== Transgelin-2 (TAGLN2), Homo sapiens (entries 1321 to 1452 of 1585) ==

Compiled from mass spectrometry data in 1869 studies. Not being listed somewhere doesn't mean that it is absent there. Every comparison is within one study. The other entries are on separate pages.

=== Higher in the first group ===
- hepatocellular carcinoma tumor vs matched adjacent non-tumor tissue, in liver tissue of hepatocellular carcinoma patients: 1.9-fold (n=8)
- lymphocyte-rich hepatocellular carcinoma vs adjacent normal tissue, in formalin-fixed paraffin-embedded liver tissue from patients with hepatocellular carcinoma: 2.3-fold (n=13)
- severe alcohol-related hepatitis vs healthy liver, in RIPA-soluble protein fraction of human liver tissue: 2.8-fold (n=11)
- alcohol-related cirrhosis vs healthy liver, in RIPA-soluble protein fraction of human liver tissue: 2.1-fold (n=11)
- CL1-5 cell line vs CL1-0 cell line, in membrane proteins from human lung adenocarcinoma cell lines: quantified only in CL1-5 (n=3)
- TGF-β1 (10 days) vs untreated, in human MCF10A cells: 1.9-fold (n=2)
- miR-200c knockout vs wild type, both treated with 5 µM doxorubicin for 6 h, in human MCF7 breast cancer cells: 2.6-fold (n=3)
- palbociclib (7 days) vs DMSO, in serum-free culture medium of human MDA-MB-231 breast cancer cells: 1.4-fold (n=3)
- doxycycline-induced EWSR1-FLI1 knockdown vs untreated, in human MHH-ES-1 Ewing sarcoma cells with doxycycline-inducible EWSR1-FLI1 shRNA: 2.1-fold (n=3)
- M1 polarization (LPS + IFN-gamma) vs M2 polarization (IL-4 + IL-13), in in vitro polarized macrophages derived from blood monocytes of healthy donors: 1.7-fold (n=3)
- CAF-induced MDSC vs immature dendritic cells, in monocyte-derived myeloid cells from healthy human blood donors: 2.1-fold (n=3)
- ALKAL2 (24 h) vs untreated, in human NB1 neuroblastoma cells: 1.5-fold (n=2)
- day 120 vs day 40 in hSYN1::dTomato+ neurons, in hSYN1::dTomato-positive cells FACS-sorted from telencephalic organoids grown from human H9 dual reporter stem cells: 2-fold (n=3)
- RMC-7977 (168 h) vs DMSO, in human PANC-1 pancreatic cancer cells: 1.7-fold (n=3)
- acinar cell carcinoma vs normal, in formalin-fixed paraffin-embedded pancreas tissue from people: 2.1-fold (n=9)
- pancreatoblastoma vs normal, in formalin-fixed paraffin-embedded pancreas tissue from people: 2.2-fold (n=9)
- pancreatic ductal adenocarcinoma vs normal, in formalin-fixed paraffin-embedded pancreas tissue from people: 4-fold (n=9)
- doxycycline-induced EWSR1-FLI1 knockdown vs untreated, in human RD-ES Ewing sarcoma cells with doxycycline-inducible EWSR1-FLI1 shRNA: 1.5-fold (n=3)
- day 8 vs day 0 of neuronal induction, 2D culture, in human ReNcell neural stem cells differentiated into neurons: 1.8-fold (n=2)
- 12 h after enzymatic dissociation vs undissociated monolayer, in human induced pluripotent stem cell-derived retinal pigment epithelium monolayers: 2-fold (n=3)
- 48 h after enzymatic dissociation vs undissociated monolayer, in human induced pluripotent stem cell-derived retinal pigment epithelium monolayers: 2.9-fold (n=3)
- fixed for 20 min (1) vs fresh, in single human RKO cells: 1.5-fold (n=17)
- 6 h recovery vs no recovery after 1.75 mM formaldehyde, wild type, in DNA-cross-linked proteins purified (PxP) from human RPE1 cells: 2.7-fold (n=3)
- FT671 vs DMSO, undifferentiated, in human SH-SY5Y neuroblastoma cells: 1.8-fold (n=3)
- retinoic acid then retinoic acid plus TPA in 10% FBS for 6 days vs undifferentiated, in human SH-SY5Y neuroblastoma cells: 1.6-fold (n=3)
- retinoic acid then retinoic acid plus TPA in 3% FBS for 6 days vs undifferentiated, in human SH-SY5Y neuroblastoma cells: 1.6-fold (n=3)
- elexacaftor/tezacaftor/ivacaftor therapy (3 months) vs before therapy, in cystic fibrosis, in sputum of adults and adolescents: 1.6-fold (n=33)
- primary ciliary dyskinesia vs cystic fibrosis before therapy, in sputum of adults and adolescents: 1.8-fold (n=29)
- ELX/TEZ/IVA treatment vs baseline before treatment, in sputum of people with cystic fibrosis: 1.7-fold (n=23)
- postoperative leakage vs no leakage, day 1 after surgery, in postoperative abdominal drain fluid from patients after pancreatic surgery: 1.5-fold (n=14)
- BAP1 overexpression vs control, after syncytiotrophoblast differentiation, in syncytiotrophoblasts differentiated in culture from human trophoblast stem cells: 2.1-fold (n=3)
- day 60 vs day 40, in intact dorsal forebrain-enriched telencephalic organoids grown from human H9 embryonic stem cells: 1.8-fold (n=3)
- early-onset Alzheimer's disease vs age-matched cognitively unimpaired younger controls, in post-mortem middle temporal lobe grey matter from human donors: 1.7-fold (n=11)
- temozolomide for 21 days vs untreated, in human U251 glioblastoma cells under continuous temozolomide treatment: 1.7-fold (n=5)
- H2O2 (60 min) vs untreated, in chromatin fraction of human U2OS cells: 1.7-fold (n=4)
- stage T2-T3 grade 3 vs stage Ta grade 1 tumours, in urothelial bladder cancer tissue from patients: 1.6-fold (n=6)
- CKD stage 5 vs healthy controls, in urine of adult people: 3.3-fold (n=6)
- CKD stage 5 vs CKD stage 1, in urine of adult people: 4.9-fold (n=9)
- reconditioning with whole blood vs decellularized, in tissue-engineered human veins: 4.5-fold (n=15)
- MS chronic inactive lesion vs control white matter, in laser-microdissected formalin-fixed post-mortem human brain tissue: 9.1-fold (n=3)

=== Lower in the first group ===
- dBET6-resistant vs parental, in human A1847 ovarian cancer cells: 3.2-fold (n=4)
- thalidomide-degrader-resistant vs parental, in human A1847 ovarian cancer cells: 1.9-fold (n=4)
- TYW2 knockout vs wild type, in human A375 melanoma cells: 1.7-fold (n=6)
- adrenocortical tumour vs normal adrenal tissue, in adrenal gland tissue from children: 2-fold (n=32)
- HIV-1 and SARS-CoV-2 co-infection vs mock, in primary human brain astrocytes cultured from healthy cortical tissue: 1.4-fold (n=3)
- EBV infection (2 days) vs uninfected, in primary B cells isolated from human peripheral blood and cultured: 1.6-fold (n=3)
- EBV infection (4 days) vs uninfected, in primary B cells isolated from human peripheral blood and cultured: 1.6-fold (n=3)
- EBV infection (7 days) vs uninfected, in primary B cells isolated from human peripheral blood and cultured: 1.6-fold (n=3)
- EBV infection (14 days) vs uninfected, in primary B cells isolated from human peripheral blood and cultured: 1.8-fold (n=3)
- EBV infection (28 days) vs uninfected, in primary B cells isolated from human peripheral blood and cultured: 2-fold (n=3)
- adipogenic differentiation (14 days) vs undifferentiated, in human bone marrow-derived mesenchymal stromal cells expanded in culture: 2.6-fold (n=5)
- bone marrow (immature) reticulocytes vs circulating reticulocytes, in human bone marrow reticulocytes vs human circulating reticulocytes isolated from peripheral blood: 2.3-fold (n=4)
- prototypic OROV BeAn infection vs mock, in brain organoids derived from human induced pluripotent stem cells: 1.8-fold (n=3)
- 3D culture vs 2D culture, in human C3A hepatocellular carcinoma cells: 2.8-fold (n=3)
- day 43 vs day 0 of differentiation, in human cerebral organoids derived from stem cells: 1.6-fold (n=4)
- day 70 vs day 0 of differentiation, in human cerebral organoids derived from stem cells: 1.3-fold (n=4)
- doxycycline-induced anti-PRSS35 shRNA vs anti-PRSS35 shRNA without doxycycline (DMSO), in extracellular matrix purified from cultured human dermal fibroblasts with inducible shRNA, treated with sorbitol: 2.2-fold (n=3)
- conversion into adipocyte-like cells vs non-converted fibroblasts, in normal human dermal fibroblasts cultured in vitro: 1.9-fold (n=6)
- 14 days of differentiation (PBS) vs undifferentiated, in human neural stem cells differentiated in culture for 14 days vs human neural stem cells in culture: 4.4-fold (n=3)
- 60 days of differentiation vs undifferentiated stem cells, in human neocortex-derived neuroepithelial stem cell cultures: 5.9-fold (n=3)
- 90 days of differentiation vs undifferentiated stem cells, in human neocortex-derived neuroepithelial stem cell cultures: 3.2-fold (n=3)
- 120 days of differentiation vs undifferentiated stem cells, in human neocortex-derived neuroepithelial stem cell cultures: 1.7-fold (n=2)
- rosiglitazone vs solvent control, in adipocytes differentiated in culture from stromal vascular fraction cells of human subcutaneous adipose tissue: 2.2-fold (n=7)
- 3D bioreactor vs 2D plate culture, exomeres, in conditioned medium of human DiFi colorectal cancer cells: quantified only in Exomere 2D (n=3)
- CSC-enriched spheroids in serum-free 3D culture vs adherent parental cells in serum-containing medium, in human HCT116 colorectal cancer cells: 2.2-fold (n=3)
- E326K GCase overexpression vs empty vector, in human Flp-In T-REx HEK293 cells inducibly expressing V5-FLAG-tagged GCase or empty vector: 1.4-fold (n=2)
- day 11 vs day 7 of culture, in human hematopoietic stem cells cultured ex vivo: 1.8-fold (n=4)
- HCMV infection (72 h) vs mock, in wild-type cells, in human HFF-1 foreskin fibroblasts: 1.7-fold (n=4)
- HCMV infection (72 h) vs mock, in ZAP knockout cells, in human HFF-1 foreskin fibroblasts: 1.5-fold (n=4)
- venetoclax-azacitidine resistant subline vs parental, in human HL-60 acute myeloid leukemia cells: 1.8-fold (n=4)
- day 1 vs day 0 of neuronal differentiation, in H9 human embryonic stem cells differentiating into induced neurons by NGN2 induction: 1.5-fold (n=2)
- day 4 vs day 0 of neuronal differentiation, in H9 human embryonic stem cells differentiating into induced neurons by NGN2 induction: 2-fold (n=2)
- day 6 vs day 0 of neuronal differentiation, in H9 human embryonic stem cells differentiating into induced neurons by NGN2 induction: 3.7-fold (n=2)
- day 8 vs day 0 of neuronal differentiation, in H9 human embryonic stem cells differentiating into induced neurons by NGN2 induction: 6.1-fold (n=2); this study has 2 more such comparisons
- day 15 vs day 9 of differentiation, in human iPSC-derived NGN2-induced glial-free excitatory neurons (igNeurons) differentiated from iPSCs: 1.7-fold (n=3)
- day 14 of neuronal induction vs undifferentiated iPSCs, in human iPSC-derived cells carrying doxycycline-inducible NGN2, cultured feeder-free: 3.5-fold (n=3)
- iPSC 201B7 vs parental dermal fibroblasts, in human induced pluripotent stem cells 201B7 vs human dermal fibroblasts HDF1388 in culture: 8.3-fold (n=3)
- aneurysm tissue without thrombus vs control aorta, in infrarenal abdominal aorta tissue from human adults: 6.4-fold (n=5)
- day 60 vs day 5 of maturation, wild type, in human iPSC-derived cardiomyocytes: 3.7-fold (n=3)
- MYC-CCNT1 modRNA vs mock transfection, 48 h, in human pluripotent stem cell-derived 2D cardiomyocytes: 1.7-fold
- day 7 of neuronal differentiation vs undifferentiated iPSCs, in human KOLF2.1J iPSCs differentiated into neurons in culture: 2.5-fold (n=5)
- day 10 of neuronal differentiation vs undifferentiated iPSCs, in human KOLF2.1J iPSCs differentiated into neurons in culture: 2.8-fold (n=5)
- day 14 of neuronal differentiation vs undifferentiated iPSCs, in human KOLF2.1J iPSCs differentiated into neurons in culture: 7.6-fold (n=5)
- day 28 of neuronal differentiation vs undifferentiated iPSCs, in human KOLF2.1J iPSCs differentiated into neurons in culture: quantified only in day 0 (n=5)
- TGF-β1 (24 h) vs untreated, in culture medium of human kidney PDGFRβ+ mesenchymal cells: 1.5-fold (n=3)
- 100 nM CG-428 (2 h) vs DMSO, in human KM-12 colorectal cancer cells: 1.6-fold (n=3)
- differentiation day 2 (48 h) vs proliferating myoblasts (day -1), in immortalized human KM155C25 skeletal muscle satellite cells: 1.5-fold (n=3)
- differentiation day 3 (72 h) vs proliferating myoblasts (day -1), in immortalized human KM155C25 skeletal muscle satellite cells: 2-fold (n=3)
- differentiation day 4 (96 h) vs proliferating myoblasts (day -1), in immortalized human KM155C25 skeletal muscle satellite cells: 2.3-fold (n=3)
- bicalutamide-resistant vs parental, in human LNCaP prostate cancer cells grown in 2D culture: 3.3-fold (n=3)
- bicalutamide-resistant vs parental, in human LNCaP prostate cancer cells grown as 3D organoids in matrix: 2.2-fold (n=4)
- apalutamide-resistant vs parental, in human LNCaP prostate cancer cells grown as 3D organoids in matrix: 2-fold (n=4)
- LNCaP prostate cancer cells vs benign RWPE-1 cells, both in MEM, in human LNCaP prostate cancer cells vs human RWPE-1 benign prostate epithelial cells: 1.8-fold (n=3)
- large cell neuroendocrine carcinoma vs adenocarcinoma, in early-stage non-small cell lung cancer tumours: 1.4-fold (n=10)
- co-culture with MDA-MB-231 cells (24 h, Transwell) vs culture alone, in human MCF7 breast cancer cells: 1.3-fold (n=3)
- co-culture with neural progenitor cells vs spheroids alone, in human MCF-7 breast cancer cells FACS-sorted from 3D spheroids: 2.2-fold (n=4)
- MDA-MB-231 triple-negative breast cancer cells vs non-tumorigenic MCF-10A cells, in human MDA-MB-231 breast cancer cells vs human MCF-10A breast epithelial cells: 2-fold (n=9)
- IGF1 supplementation vs none, day 7 of differentiation, in primary human myotubes differentiated in culture from skeletal muscle myoblasts in serum-free medium: 1.5-fold (n=4)
- day 10 vs day 1 of differentiation, without IGF1, in primary human myotubes differentiated in culture from skeletal muscle myoblasts in serum-free medium: 1.9-fold (n=4)
- day 10 vs day 1 of differentiation, with IGF1, in primary human myotubes differentiated in culture from skeletal muscle myoblasts in serum-free medium: 2.4-fold (n=4)
- ALKAL2 with lorlatinib vs ALKAL2 alone, 24 h, in human NB1 neuroblastoma cells: 1.8-fold (n=2)
- day 21 neural stem cells vs day 0 iPSCs, in 3D neural stem cell spheroids derived from human SBAD2 iPSCs by neural induction vs human SBAD2 induced pluripotent stem cells: 3.2-fold (n=5)
- 500 nM brequinar (7 days) vs DMSO, in human PaTu-8902 pancreatic cancer cells: 1.6-fold (n=3)
- 5 uM brequinar (7 days) vs DMSO, in human PaTu-8902 pancreatic cancer cells: 1.4-fold (n=3)
- day 18 vs day 0 of neuronal induction, 3D culture, in human ReNcell neural stem cells differentiated into neurons: 2.1-fold (n=2)
- enlarged cells vs contact-inhibited cells, both in palbociclib for 6 days, in human RPE1 cells arrested in G1 with palbociclib: 1.3-fold (n=3)
- differentiated vs undifferentiated, wild type, in human SH-SY5Y neuroblastoma cells: 1.6-fold (n=3)
- 2 days after wounding vs 1 day after wounding, in full-thickness skin biopsies from leg wounds of healthy older adults: 1.4-fold (n=14)
- synovial sarcoma vs undifferentiated pleomorphic sarcoma, in formalin-fixed paraffin-embedded soft tissue sarcoma tumours from patients: 2.5-fold (n=8)
- periprosthetic joint infection vs non-infectious arthroplasty failure, in sonicate fluid from arthroplasty components removed at revision surgery from people: 2.6-fold (n=24)
- 4 days vs 0 min of differentiation, in human pluripotent stem cells differentiating into cerebral organoids: 1.5-fold (n=4)
- Sjögren's syndrome dry eye vs healthy subjects, in tear fluid collected on Schirmer strips from human adults: 3.2-fold (n=6)
- MVA infection (12 h) vs mock-infected (12 h), in PMA-differentiated human THP-1 macrophages: 1.3-fold (n=2)
- U266 EVs vs MM.1s EVs, in extracellular vesicles from human U266 multiple myeloma cells vs extracellular vesicles from human MM.1s multiple myeloma cells: 26-fold (n=3)
- TBXT-inhibiting DARPin D4 vs control DARPin E3_5, both with non-targeting sgRNA, in human UM-Chor1 chordoma cells expressing Cas9: 2.2-fold (n=3)
- TBXT-inhibiting DARPin D4 vs control DARPin E3_5, both with IGFBP3 knockout, in human UM-Chor1 chordoma cells expressing Cas9: 1.8-fold (n=3)
- TA shRNA knockdown vs no knockdown, both with doxycycline for 9 days, in human WaGa Merkel cell carcinoma cells: 1.7-fold (n=3)
- etoposide-resistant WERI-ETOR vs parental WERI-RB1, in human WERI-RB1 retinoblastoma cells: 1.6-fold (n=5)

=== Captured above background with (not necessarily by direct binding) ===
- CAR-BirA BioID vs control construct, in streptavidin pull-downs from human 16HBE bronchial epithelial cells: 140-fold (n=4)
- anti-PPP4R3B vs IgG, control shRNA, in immunoprecipitates from human 59M ovarian cancer cells: quantified only in ctrl R3B IP (n=3)
- mycBirA*-Rab11a vs mycBirA* alone, in streptavidin pull-downs from human A2780 ovarian cancer cells expressing mycBirA*: 2.5-fold (n=4)
- TurboID-HMGB2 pull-down vs nuclear-localized TurboID control, in streptavidin pull-downs of biotinylated proteins from human A375 melanoma cells expressing TurboID-HMGB2 vs streptavidin pull-downs of biotinylated proteins from human A375 melanoma cells expressing nuclear-localized TurboID: 2.1-fold (n=3)
- PLIN1-APEX2 labeling vs negative control without H2O2, both with forskolin, in neutravidin pull-downs of biotinylated proteins from human adipocytes differentiated in culture from adipose-derived progenitor cells: quantified only in PLIN1 Fsk (n=3)
- TurboID-KCNK3 pull-down vs YFP or empty-vector control, in streptavidin pull-downs of biotinylated proteins from human cells expressing TurboID constructs: 4-fold (n=4)
- APEX-KCNK3 pull-down vs YFP or empty-vector control, in streptavidin pull-downs of biotinylated proteins from human cells expressing APEX constructs: quantified only in APEX-KCNK3 (n=3)
- N-terminally tagged ULK1 proximity labeling vs HA-miniTURBO-GFP, in miniTURBO proximity-labeling pull-downs from human cells stably expressing HA-miniTURBO constructs: 2.4-fold (n=3)
- N-terminally tagged ATG13 proximity labeling vs HA-miniTURBO-GFP, in miniTURBO proximity-labeling pull-downs from human cells stably expressing HA-miniTURBO constructs: 2.3-fold (n=3)
- biotin labeling vs no biotin, both after bafilomycin A1 pretreatment, in streptavidin pull-downs from human cells expressing miniTurbo-OPTN-GFP: 6.7-fold (n=4)
- TurboID-PARP7 pull-down vs parental cells without TurboID, in streptavidin pull-downs of biotinylated proteins from human HAP1 cells: quantified only in TurboID-PARP7 (n=3)
- AXL-BirA-HA pull-down vs BirA-HA alone, both not stimulated, in BioID streptavidin pull-downs from human HEK293 cells: 10-fold (n=3)
- AXL-BirA-HA pull-down vs BirA-HA alone, both stimulated with GAS6, in BioID streptavidin pull-downs from human HEK293 cells: 8.3-fold (n=3)
- APEX2-CFTR WT pull-down vs non-transfected cells, in streptavidin pull-downs of biotinylated proteins from human HEK293 cells: 22-fold (n=3)